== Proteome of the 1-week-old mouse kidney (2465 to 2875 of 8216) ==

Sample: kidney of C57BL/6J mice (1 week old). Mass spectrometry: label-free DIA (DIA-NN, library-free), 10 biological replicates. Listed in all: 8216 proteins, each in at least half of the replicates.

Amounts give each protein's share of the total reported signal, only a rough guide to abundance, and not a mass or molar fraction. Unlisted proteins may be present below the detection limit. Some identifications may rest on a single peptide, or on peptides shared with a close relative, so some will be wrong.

Dr1 (Protein Dr1): 43 ppm; Tsg101 (Tumor susceptibility gene 101 protein): 43 ppm; Islr (Immunoglobulin superfamily containing leucine-rich repeat protein): 43 ppm; Rmdn1 (Regulator of microtubule dynamics protein 1): 43 ppm; Nucb2 (Nucleobindin-2): 43 ppm; Hdgfl2 (Hepatoma-derived growth factor-related protein 2): 43 ppm; Nfu1 (NFU1 iron-sulfur cluster scaffold homolog, mitochondrial): 42 ppm; Dnajc11 (DnaJ homolog subfamily C member 11): 42 ppm; Pakap (PALM2-AKAP2 fusion protein): 42 ppm; Cavin2 (Caveolae-associated protein 2): 42 ppm; Rbm4 (RNA-binding protein 4): 42 ppm; Cggbp1 (CGG triplet repeat-binding protein 1): 42 ppm; Psmf1 (Proteasome inhibitor PI31 subunit): 42 ppm; Wasl (Actin nucleation-promoting factor WASL): 42 ppm; Cdk11b (Cyclin-dependent kinase 11B): 42 ppm; Syngr2 (Synaptogyrin-2): 42 ppm; Pnpo (Pyridoxine-5'-phosphate oxidase): 42 ppm; Sfn (14-3-3 protein sigma): 42 ppm; S100a9 (Protein S100-A9): 42 ppm; Ipo4 (Importin-4): 42 ppm; Tram1 (Translocating chain-associated membrane protein 1): 42 ppm.
Psmg2 (Proteasome assembly chaperone 2): 42 ppm; Chmp5 (Charged multivesicular body protein 5): 42 ppm; Slc22a1 (Solute carrier family 22 member 1): 42 ppm; Ubr4 (E3 ubiquitin-protein ligase UBR4): 42 ppm; Cnih4 (Protein cornichon homolog 4): 42 ppm; Khdrbs3 (KH domain-containing, RNA-binding, signal transduction-associated protein 3): 42 ppm; Usp10 (Ubiquitin carboxyl-terminal hydrolase 10): 42 ppm; Trnt1 (CCA tRNA nucleotidyltransferase 1, mitochondrial): 42 ppm; Scly (Selenocysteine lyase): 42 ppm; Lamtor3 (Ragulator complex protein LAMTOR3): 42 ppm; Elp3 (Elongator complex protein 3): 42 ppm; Lamtor5 (Ragulator complex protein LAMTOR5): 42 ppm; Acot8 (Acyl-coenzyme A thioesterase 8): 42 ppm; Stk24 (Serine/threonine-protein kinase 24): 42 ppm; Ubl4a (Ubiquitin-like protein 4A): 42 ppm; Dis3l (DIS3-like exonuclease 1): 42 ppm; Cdh6 (Cadherin-6): 42 ppm; Shq1 (Protein SHQ1 homolog): 42 ppm; Supt5h (Transcription elongation factor SPT5): 42 ppm; Edf1 (Endothelial differentiation-related factor 1): 42 ppm; Kank2 (KN motif and ankyrin repeat domain-containing protein 2): 42 ppm.
Cmas (N-acylneuraminate cytidylyltransferase): 42 ppm; Dock7 (Dedicator of cytokinesis protein 7): 42 ppm; Prpf3 (U4/U6 small nuclear ribonucleoprotein Prp3): 42 ppm; Trip12 (E3 ubiquitin-protein ligase TRIP12): 42 ppm; Ecpas (Proteasome adapter and scaffold protein ECM29): 42 ppm; Fnta (Protein farnesyltransferase/geranylgeranyltransferase type-1 subunit alpha): 42 ppm; Tcn2 (Transcobalamin-2): 42 ppm; Bckdhb (2-oxoisovalerate dehydrogenase subunit beta, mitochondrial): 42 ppm; Gmppb (Mannose-1-phosphate guanylyltransferase catalytic subunit beta): 42 ppm; Enah (Protein enabled homolog): 42 ppm; Ebp (3-beta-hydroxysteroid-Delta(8),Delta(7)-isomerase): 42 ppm; Ncbp2 (Nuclear cap-binding protein subunit 2): 42 ppm; Sf3b5 (Splicing factor 3B subunit 5): 42 ppm; Serpinb1a (Leukocyte elastase inhibitor A): 41 ppm; Maged2 (MAGE family member D2): 41 ppm; Npepl1 (Probable aminopeptidase NPEPL1): 41 ppm; Rcn2 (Reticulocalbin-2): 41 ppm; Zranb2 (Zinc finger Ran-binding domain-containing protein 2): 41 ppm; Brk1 (Protein BRICK1): 41 ppm; Gyg1 (Glycogenin-1): 41 ppm; Mrrf (Ribosome-recycling factor, mitochondrial): 41 ppm.
Uevld (Ubiquitin-conjugating enzyme E2 variant 3): 41 ppm; Nudt5 (ADP-sugar pyrophosphatase): 41 ppm; Uckl1 (Uridine-cytidine kinase-like 1): 41 ppm; Tnks1bp1 (182 kDa tankyrase-1-binding protein): 41 ppm; Fundc2 (FUN14 domain-containing protein 2): 41 ppm; Rpa3 (Replication protein A 14 kDa subunit): 41 ppm; Cstf1 (Cleavage stimulation factor subunit 1): 41 ppm; Man2b2 (Epididymis-specific alpha-mannosidase): 41 ppm; Derl1 (Derlin-1): 41 ppm; Rpa1 (Replication protein A 70 kDa DNA-binding subunit): 41 ppm; F2 (Prothrombin): 41 ppm; Gamt (Guanidinoacetate N-methyltransferase): 41 ppm; Carmil1 (F-actin-uncapping protein LRRC16A): 41 ppm; Acsf3 (Malonate--CoA ligase ACSF3, mitochondrial): 41 ppm; Sorbs2 (Sorbin and SH3 domain-containing protein 2): 41 ppm; Aqp2 (Aquaporin-2): 41 ppm; Pde12 (2',5'-phosphodiesterase 12): 41 ppm; Srpra (Signal recognition particle receptor subunit alpha): 41 ppm; Prcp (Lysosomal Pro-X carboxypeptidase): 41 ppm; Snx17 (Sorting nexin-17): 41 ppm; Pus7 (Pseudouridylate synthase 7 homolog): 41 ppm.
Pkn1 (Serine/threonine-protein kinase N1): 41 ppm; Ccdc25 (Coiled-coil domain-containing protein 25): 41 ppm; Ddias (DNA damage-induced apoptosis suppressor protein): 41 ppm; Tnfaip8 (Tumor necrosis factor alpha-induced protein 8): 41 ppm; Creld2 (Protein disulfide isomerase Creld2): 41 ppm; Mix23 (Protein MIX23): 40 ppm; Ap3m1 (AP-3 complex subunit mu-1): 40 ppm; Nipsnap3b (Protein NipSnap homolog 3B): 40 ppm; Kgd4 (Alpha-ketoglutarate dehydrogenase component 4): 40 ppm; Cul1 (Cullin-1): 40 ppm; Ints3 (Integrator complex subunit 3): 40 ppm; Lamtor4 (Ragulator complex protein LAMTOR4): 40 ppm; Arrb1 (Beta-arrestin-1): 40 ppm; Lamb2 (Laminin subunit beta-2): 40 ppm; Memo1 (Protein MEMO1): 40 ppm; Txlna (Alpha-taxilin): 40 ppm; Fryl (FRY-like transcription coactivator): 40 ppm; Itgb5 (Integrin beta-5): 40 ppm; Cct6b (T-complex protein 1 subunit zeta-2): 40 ppm; Fyttd1 (UAP56-interacting factor): 40 ppm; Snrpb2 (U2 small nuclear ribonucleoprotein B''): 40 ppm.
Tmem9b (Transmembrane protein 9B): 40 ppm; Espl1 (Separin): 40 ppm; Rdh19 (Retinol dehydrogenase 19): 40 ppm; Hal (Histidine ammonia-lyase): 40 ppm; Dctn6 (Dynactin subunit 6): 40 ppm; Dera (Deoxyribose-phosphate aldolase): 40 ppm; Gbp5 (Guanylate-binding protein 5): 40 ppm; Rraga (Ras-related GTP-binding protein A): 40 ppm; Fzd7 (Frizzled-7): 40 ppm; Anapc2 (Anaphase-promoting complex subunit 2): 40 ppm; Tbc1d13 (TBC1 domain family member 13): 40 ppm; Echdc3 (Enoyl-CoA hydratase domain-containing protein 3, mitochondrial): 40 ppm; Mrpl47 (Large ribosomal subunit protein uL29m): 40 ppm; Mrpl22 (Large ribosomal subunit protein uL22m): 40 ppm; Tsnax (Translin-associated protein X): 40 ppm; Aqr (RNA helicase aquarius): 40 ppm; Aldh1b1 (Aldehyde dehydrogenase X, mitochondrial): 40 ppm; Ppox (Protoporphyrinogen oxidase): 40 ppm; Cntnap2 (Contactin-associated protein-like 2): 40 ppm; Tjp2 (Tight junction protein 2): 40 ppm; Mrpl17 (Large ribosomal subunit protein bL17m): 40 ppm.
Lgals3bp (Galectin-3-binding protein): 40 ppm; Ogt (UDP-N-acetylglucosamine--peptide N-acetylglucosaminyltransferase 110 kDa subunit): 40 ppm; Snx27 (Sorting nexin-27): 40 ppm; Ctnna2 (Catenin alpha-2): 40 ppm; Ggt6 (Glutathione hydrolase 6): 40 ppm; Bak1 (Bcl-2 homologous antagonist/killer): 40 ppm; Septin8 (Septin-8): 40 ppm; Macrod1 (ADP-ribose glycohydrolase MACROD1): 40 ppm; Prpsap1 (Phosphoribosyl pyrophosphate synthase-associated protein 1): 40 ppm; Cpsf3 (Cleavage and polyadenylation specificity factor subunit 3): 40 ppm; Nherf2 (Na(+)/H(+) exchange regulatory cofactor NHE-RF2): 39 ppm; Tax1bp3 (Tax1-binding protein 3): 39 ppm; Bles03 (UPF0696 protein C11orf68 homolog): 39 ppm; Hspa2 (Heat shock-related 70 kDa protein 2): 39 ppm; Cmtr1 (Cap-specific mRNA (nucleoside-2'-O-)-methyltransferase 1): 39 ppm; Thoc3 (THO complex subunit 3): 39 ppm; Epb41 (Protein 4.1): 39 ppm; Fkbp15 (FK506-binding protein 15): 39 ppm; Wbp11 (WW domain-binding protein 11): 39 ppm; Fam151a (Protein FAM151A): 39 ppm; Ppp2r5c (Serine/threonine-protein phosphatase 2A 56 kDa regulatory subunit gamma isoform): 39 ppm.
Rbm10 (RNA-binding protein 10): 39 ppm; Mrps22 (Small ribosomal subunit protein mS22): 39 ppm; Akr1c13 (Aldo-keto reductase family 1 member C13): 39 ppm; App (Amyloid-beta precursor protein): 39 ppm; Ndrg2 (Protein NDRG2): 39 ppm; Ca4 (Carbonic anhydrase 4): 39 ppm; Rwdd1 (RWD domain-containing protein 1): 39 ppm; Cherp (Calcium homeostasis endoplasmic reticulum protein): 39 ppm; Ppp5c (Serine/threonine-protein phosphatase 5): 39 ppm; Crot (Peroxisomal carnitine O-octanoyltransferase): 39 ppm; Srprb (Signal recognition particle receptor subunit beta): 39 ppm; Spryd4 (SPRY domain-containing protein 4): 39 ppm; Ppat (Amidophosphoribosyltransferase): 39 ppm; Ada (Adenosine deaminase): 39 ppm; Selenot (Thioredoxin reductase-like selenoprotein T): 39 ppm; Numb (Protein numb homolog): 39 ppm; Ppt1 (Palmitoyl-protein thioesterase 1): 39 ppm; Arhgef2 (Rho guanine nucleotide exchange factor 2): 39 ppm; Trim25 (E3 ubiquitin/ISG15 ligase TRIM25): 39 ppm; Ppig (Peptidyl-prolyl cis-trans isomerase G): 39 ppm; Cd209g (CD209g antigen): 39 ppm.
Chmp1b1 (Charged multivesicular body protein 1B1): 39 ppm; Lancl2 (LanC-like protein 2): 39 ppm; Psmg1 (Proteasome assembly chaperone 1): 39 ppm; Rdh16f2 (Cis-retinol/3alpha hydroxysterol short-chain dehydrogenase-like protein): 39 ppm; Igbp1 (Immunoglobulin-binding protein 1): 39 ppm; Cfh (Complement factor H): 39 ppm; Slc47a1 (Multidrug and toxin extrusion protein 1): 39 ppm; Plrg1 (Pleiotropic regulator 1): 39 ppm; Oplah (5-oxoprolinase): 39 ppm; Klhdc7a (Kelch domain-containing protein 7A): 39 ppm; Ube2a (Ubiquitin-conjugating enzyme E2 A): 39 ppm; Selenom (Selenoprotein M): 39 ppm; Man2a1 (Alpha-mannosidase 2): 39 ppm; Hrg (Histidine-rich glycoprotein): 39 ppm; Klc2 (Kinesin light chain 2): 39 ppm; Svil (Supervillin): 39 ppm; Glb1l (Beta-galactosidase-1-like protein): 38 ppm; Dap3 (Small ribosomal subunit protein mS29): 38 ppm; Tmem119 (Transmembrane protein 119): 38 ppm; Arsb (Arylsulfatase B): 38 ppm; Gga1 (ADP-ribosylation factor-binding protein GGA1): 38 ppm.
Rdh14 (Retinol dehydrogenase 14): 38 ppm; Arhgap18 (Rho GTPase-activating protein 18): 38 ppm; Sun2 (SUN domain-containing protein 2): 38 ppm; Tomm34 (Mitochondrial import receptor subunit TOM34): 38 ppm; Colec12 (Collectin-12): 38 ppm; Iscu (Iron-sulfur cluster assembly enzyme ISCU): 38 ppm; Stub1 (E3 ubiquitin-protein ligase CHIP): 38 ppm; Nck2 (Cytoplasmic protein NCK2): 38 ppm; Sorbs1 (Sorbin and SH3 domain-containing protein 1): 38 ppm; Pdk3 ([Pyruvate dehydrogenase (acetyl-transferring)] kinase isozyme 3, mitochondrial): 38 ppm; Abhd11 (sn-1-specific diacylglycerol lipase ABHD11): 38 ppm; Bcas2 (Pre-mRNA-splicing factor SPF27): 38 ppm; Rbms2 (RNA-binding motif, single-stranded-interacting protein 2): 38 ppm; Nck1 (SH2/SH3 adapter protein Nck1): 38 ppm; Cnot1 (CCR4-NOT transcription complex subunit 1): 38 ppm; Cul2 (Cullin-2): 38 ppm; Trappc5 (Trafficking protein particle complex subunit 5): 38 ppm; Dysf (Dysferlin): 38 ppm; Frmd5 (FERM domain-containing protein 5): 38 ppm; Commd2 (COMM domain-containing protein 2): 38 ppm; Tango2 (Transport and Golgi organization 2 homolog): 38 ppm.
Mcrip1 (Mapk-regulated corepressor-interacting protein 1): 38 ppm; Col24a1 (Collagen alpha-1(XXIV) chain): 38 ppm; Ptdss2 (Phosphatidylserine synthase 2): 38 ppm; Rras (Ras-related protein R-Ras): 38 ppm; Cstf2 (Cleavage stimulation factor subunit 2): 38 ppm; Exoc7 (Exocyst complex component 7): 38 ppm; Dnajb1 (DnaJ homolog subfamily B member 1): 38 ppm; Spcs1 (Signal peptidase complex subunit 1): 38 ppm; Thoc2 (THO complex subunit 2): 38 ppm; Ap1m2 (AP-1 complex subunit mu-2): 38 ppm; Lsm2 (U6 snRNA-associated Sm-like protein LSm2): 38 ppm; Napg (Gamma-soluble NSF attachment protein): 38 ppm; Cdc23 (Cell division cycle protein 23 homolog): 38 ppm; Rock2 (Rho-associated protein kinase 2): 38 ppm; Gca (Grancalcin): 38 ppm; Xpo5 (Exportin-5): 38 ppm; Cxadr (Coxsackievirus and adenovirus receptor homolog): 38 ppm; Thyn1 (Thymocyte nuclear protein 1): 38 ppm; Septin10 (Septin-10): 38 ppm; Polr2f (DNA-directed RNA polymerases I, II, and III subunit RPABC2): 38 ppm; Gak (Cyclin-G-associated kinase): 38 ppm.
Ero1a (ERO1-like protein alpha): 38 ppm; Sf3b4 (Splicing factor 3B subunit 4): 37 ppm; Pcp4 (Calmodulin regulator protein PCP4): 37 ppm; Ddx42 (ATP-dependent RNA helicase DDX42): 37 ppm; Rhot2 (Mitochondrial Rho GTPase 2): 37 ppm; Gnpda2 (Glucosamine-6-phosphate deaminase 2): 37 ppm; Pin4 (Peptidyl-prolyl cis-trans isomerase NIMA-interacting 4): 37 ppm; Cdc16 (Cell division cycle protein 16 homolog): 37 ppm; Nedd4l (E3 ubiquitin-protein ligase NEDD4-like): 37 ppm; Gstk1 (Glutathione S-transferase kappa 1): 37 ppm; Smpdl3a (Cyclic GMP-AMP phosphodiesterase SMPDL3A): 37 ppm; Lamtor1 (Ragulator complex protein LAMTOR1): 37 ppm; Usp39 (Ubiquitin carboxyl-terminal hydrolase 39): 37 ppm; Fcho2 (F-BAR domain only protein 2): 37 ppm; Bacc1 (BPTF-associated chromatin complex component 1): 37 ppm; Eng (Endoglin): 37 ppm; Emc6 (ER membrane protein complex subunit 6): 37 ppm; Isca2 (Iron-sulfur cluster assembly 2 homolog, mitochondrial): 37 ppm; Tom1 (Target of Myb1 membrane trafficking protein): 37 ppm; Hspa14 (Heat shock 70 kDa protein 14): 37 ppm; Ube2h (Ubiquitin-conjugating enzyme E2 H): 37 ppm.
Mrps6 (Small ribosomal subunit protein bS6m): 37 ppm; Aqp3 (Aquaporin-3): 37 ppm; Ppp3r1 (Calcineurin subunit B type 1): 37 ppm; Acrbp (Acrosin-binding protein): 37 ppm; Ppp4c (Serine/threonine-protein phosphatase 4 catalytic subunit): 37 ppm; Larp1 (La-related protein 1): 37 ppm; Ptgs1 (Prostaglandin G/H synthase 1): 37 ppm; Fbxo22 (F-box only protein 22): 37 ppm; Plod1 (Procollagen-lysine,2-oxoglutarate 5-dioxygenase 1): 37 ppm; Col4a3 (Collagen alpha-3(IV) chain): 37 ppm; Ndrg3 (Protein NDRG3): 37 ppm; Pelp1 (Proline-, glutamic acid- and leucine-rich protein 1): 37 ppm; Map2k7 (Dual specificity mitogen-activated protein kinase kinase 7): 37 ppm; Igf2bp1 (Insulin-like growth factor 2 mRNA-binding protein 1): 37 ppm; Mrpl50 (Large ribosomal subunit protein mL50): 37 ppm; Hspbp1 (Hsp70-binding protein 1): 37 ppm; Ugt3a2 (UDP-glucuronosyltransferase 3A2): 37 ppm; Unc119b (Protein unc-119 homolog B): 37 ppm; Fbn2 (Fibrillin-2): 37 ppm; Galnt11 (Polypeptide N-acetylgalactosaminyltransferase 11): 37 ppm; Dach1 (Dachshund homolog 1): 37 ppm.
Pclo (Protein piccolo): 37 ppm; Pofut2 (GDP-fucose protein O-fucosyltransferase 2): 37 ppm; Fkbp5 (Peptidyl-prolyl cis-trans isomerase FKBP5): 37 ppm; Chp1 (Calcineurin B homologous protein 1): 37 ppm; Mta1 (Metastasis-associated protein MTA1): 37 ppm; Get4 (Golgi to ER traffic protein 4 homolog): 37 ppm; Dsc1 (Desmocollin-1): 37 ppm; Slc6a11 (Sodium- and chloride-dependent GABA transporter 3): 37 ppm; Aip (AH receptor-interacting protein): 37 ppm; Smpd2 (Sphingomyelin phosphodiesterase 2): 37 ppm; Scamp3 (Secretory carrier-associated membrane protein 3): 37 ppm; Ube2d1 (Ubiquitin-conjugating enzyme E2 D1): 36 ppm; Htt (Huntingtin): 36 ppm; Elp1 (Elongator complex protein 1): 36 ppm; Ptprs (Receptor-type tyrosine-protein phosphatase S): 36 ppm; Abhd16a (Phosphatidylserine lipase ABHD16A): 36 ppm; Myo5a (Unconventional myosin-Va): 36 ppm; Nfix (Nuclear factor 1 X-type): 36 ppm; Ptpn9 (Tyrosine-protein phosphatase non-receptor type 9): 36 ppm; Nqo2 (Ribosyldihydronicotinamide dehydrogenase [quinone]): 36 ppm; Xrcc6 (X-ray repair cross-complementing protein 6): 36 ppm.
Plpp3 (Phospholipid phosphatase 3): 36 ppm; Igf2bp3 (Insulin-like growth factor 2 mRNA-binding protein 3): 36 ppm; Lclat1 (Lysocardiolipin acyltransferase 1): 36 ppm; Mapre3 (Microtubule-associated protein RP/EB family member 3): 36 ppm; Hopx (Homeodomain-only protein): 36 ppm; Acad12 (Acyl-Coenzyme A dehydrogenase family, member 12): 36 ppm; Bri3bp (BRI3-binding protein): 36 ppm; Igkv6-15 (Immunoglobulin kappa variable 6-15): 36 ppm; Malt1 (Mucosa-associated lymphoid tissue lymphoma translocation protein 1 homolog): 36 ppm; Kyat1 (Kynurenine--oxoglutarate transaminase 1): 36 ppm; Atp13a1 (Endoplasmic reticulum transmembrane helix translocase): 36 ppm; Stag2 (Cohesin subunit SA-2): 36 ppm; Hacd3 (Very-long-chain (3R)-3-hydroxyacyl-CoA dehydratase 3): 36 ppm; Tns3 (Tensin-3): 36 ppm; Strn (Striatin): 36 ppm; Prkaa1 (5'-AMP-activated protein kinase catalytic subunit alpha-1): 36 ppm; Alg2 (Alpha-1,3/1,6-mannosyltransferase ALG2): 36 ppm; Ptprf (Receptor-type tyrosine-protein phosphatase F): 36 ppm; Pdlim3 (PDZ and LIM domain protein 3): 36 ppm; Adpgk (ADP-dependent glucokinase): 36 ppm; Rab3b (Ras-related protein Rab-3B): 36 ppm.
Tmem11 (Transmembrane protein 11, mitochondrial): 36 ppm; Ppp1r12c (Protein phosphatase 1 regulatory subunit 12C): 36 ppm; Acad11 (Acyl-CoA dehydrogenase family member 11): 36 ppm; Nccrp1 (F-box only protein 50): 36 ppm; Cgnl1 (Cingulin-like protein 1): 36 ppm; Cisd2 (CDGSH iron-sulfur domain-containing protein 2): 36 ppm; Sart1 (U4/U6.U5 tri-snRNP-associated protein 1): 36 ppm; Arhgef16 (Rho guanine nucleotide exchange factor 16): 36 ppm; Abcb8 (Mitochondrial potassium channel ATP-binding subunit): 36 ppm; Fn3krp (Ketosamine-3-kinase): 36 ppm; Exoc2 (Exocyst complex component 2): 36 ppm; Syap1 (Synapse-associated protein 1): 36 ppm; Arhgef1 (Rho guanine nucleotide exchange factor 1): 36 ppm; Dnmt1 (DNA (cytosine-5)-methyltransferase 1): 36 ppm; Npr2 (Atrial natriuretic peptide receptor 2): 36 ppm; Dnajb4 (DnaJ homolog subfamily B member 4): 35 ppm; Grm5 (Metabotropic glutamate receptor 5): 35 ppm; Ccdc138 (Coiled-coil domain-containing protein 138): 35 ppm; Coq7 (NADPH-dependent 3-demethoxyubiquinone 3-hydroxylase, mitochondrial): 35 ppm; Klc1 (Kinesin light chain 1): 35 ppm; Ca14 (Carbonic anhydrase 14): 35 ppm.
Ppm1h (Protein phosphatase 1H): 35 ppm; Minpp1 (Multiple inositol polyphosphate phosphatase 1): 35 ppm; Me2 (NAD-dependent malic enzyme, mitochondrial): 35 ppm; Dnm1 (Dynamin-1): 35 ppm; Sec24b (Sec24-related gene family, member B (S. cerevisiae)): 35 ppm; Dhcr24 (Delta(24)-sterol reductase): 35 ppm; Pigs (GPI-anchor transamidase component PIGS): 35 ppm; Nhlrc2 (NHL repeat-containing protein 2): 35 ppm; Ryr1 (Ryanodine receptor 1): 35 ppm; Cnpy3 (Protein canopy homolog 3): 35 ppm; Gatad2a (Transcriptional repressor p66 alpha): 35 ppm; Lgals4 (Galectin-4): 35 ppm; Mrps23 (Small ribosomal subunit protein mS23): 35 ppm; Irf2bpl (Probable E3 ubiquitin-protein ligase IRF2BPL): 35 ppm; Tmem19 (Transmembrane protein 19): 35 ppm; Cst6 (Cystatin E/M): 35 ppm; Trappc4 (Trafficking protein particle complex subunit 4): 35 ppm; Cert1 (Ceramide transfer protein): 35 ppm; Akr1c6 (Estradiol 17 beta-dehydrogenase 5): 35 ppm; Pdlim1 (PDZ and LIM domain protein 1): 35 ppm; Nt5c3b (7-methylguanosine phosphate-specific 5'-nucleotidase): 35 ppm.
Naa10 (N-alpha-acetyltransferase 10): 35 ppm; Mt1 (Metallothionein-1): 35 ppm; Mt2 (Metallothionein-2): 35 ppm; Naa50 (N-alpha-acetyltransferase 50): 35 ppm; Ctps1 (CTP synthase 1): 35 ppm; Flii (Protein flightless-1 homolog): 35 ppm; Uqcc2 (Ubiquinol-cytochrome c reductase complex assembly factor 2): 35 ppm; Bpnt2 (Golgi-resident adenosine 3',5'-bisphosphate 3'-phosphatase): 35 ppm; Obp1a (Odorant-binding protein 1a): 35 ppm; Map2k4 (Dual specificity mitogen-activated protein kinase kinase 4): 35 ppm; Ush1c (Harmonin): 35 ppm; Ei24 (Etoposide-induced protein 2.4): 35 ppm; Mrps28 (Small ribosomal subunit protein bS1m): 35 ppm; Igfbp4 (Insulin-like growth factor-binding protein 4): 35 ppm; Ephx1 (Epoxide hydrolase 1): 35 ppm; Cdh11 (Cadherin-11): 35 ppm; Pbrm1 (Protein polybromo-1): 35 ppm; Gtf3c4 (General transcription factor 3C polypeptide 4): 35 ppm; Nrm (Nurim): 35 ppm; Cd38 (ADP-ribosyl cyclase/cyclic ADP-ribose hydrolase 1): 35 ppm; Itga8 (Integrin alpha-8): 35 ppm.
Csnk1d (Casein kinase I isoform delta): 35 ppm; Usp15 (Ubiquitin carboxyl-terminal hydrolase 15): 35 ppm; Stk4 (Serine/threonine-protein kinase 4): 35 ppm; Htatsf1 (17S U2 SnRNP complex component HTATSF1): 35 ppm; Cdk4 (Cyclin-dependent kinase 4): 35 ppm; Mrpl37 (Large ribosomal subunit protein mL37): 35 ppm; Cenpv (Centromere protein V): 35 ppm; Babam1 (BRISC and BRCA1-A complex member 1): 35 ppm; Atxn7l3b (Ataxin-7-like protein 3B): 35 ppm; Polr2e (DNA-directed RNA polymerases I, II, and III subunit RPABC1): 35 ppm; Znf326 (DBIRD complex subunit ZNF326): 35 ppm; Cfb (Complement factor B): 35 ppm; Iyd (Iodotyrosine deiodinase 1): 35 ppm; Cyp20a1 (Cytochrome P450 20A1): 35 ppm; Nudcd1 (NudC domain-containing protein 1): 35 ppm; Smarcc1 (SWI/SNF complex subunit SMARCC1): 35 ppm; Arhgap39 (Rho GTPase-activating protein 39): 35 ppm; Rai14 (Ankycorbin): 35 ppm; Capn8 (Calpain-8): 35 ppm; RtcA (RNA 3'-terminal phosphate cyclase): 35 ppm; Dut (Deoxyuridine 5'-triphosphate nucleotidohydrolase): 35 ppm.
Tbl2 (Transducin beta-like protein 2): 35 ppm; Gtpbp1 (GTP-binding protein 1): 35 ppm; Eef1e1 (Eukaryotic translation elongation factor 1 epsilon-1): 35 ppm; Tspan9 (Tetraspanin-9): 34 ppm; Tmx4 (Thioredoxin-related transmembrane protein 4): 34 ppm; Cgn (Cingulin): 34 ppm; Oga (Protein O-GlcNAcase): 34 ppm; Palm3 (Paralemmin-3): 34 ppm; Fblim1 (Filamin-binding LIM protein 1): 34 ppm; Fech (Ferrochelatase, mitochondrial): 34 ppm; Tomm6 (Mitochondrial import receptor subunit TOM6 homolog): 34 ppm; Ppp1r9b (Neurabin-2): 34 ppm.